Title: ATP synthase epsilon chain (atpC), Mycobacterium tuberculosis

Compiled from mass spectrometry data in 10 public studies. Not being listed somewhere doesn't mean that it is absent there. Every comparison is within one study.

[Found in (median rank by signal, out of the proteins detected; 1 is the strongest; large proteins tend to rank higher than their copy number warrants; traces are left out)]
cultured cells  no. 440 of 2100 (9 studies, middle half 310 to 610)

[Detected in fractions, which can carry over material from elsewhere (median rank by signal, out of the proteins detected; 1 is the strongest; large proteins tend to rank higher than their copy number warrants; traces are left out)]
cultured cells, culture medium  no. 200 of 730 (1 study)

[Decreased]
cell lysate of Mycobacterium tuberculosis clinical isolate S169 cultures | acid stress pH 4.5 vs pH 6.5 | 1.7-fold (n=3)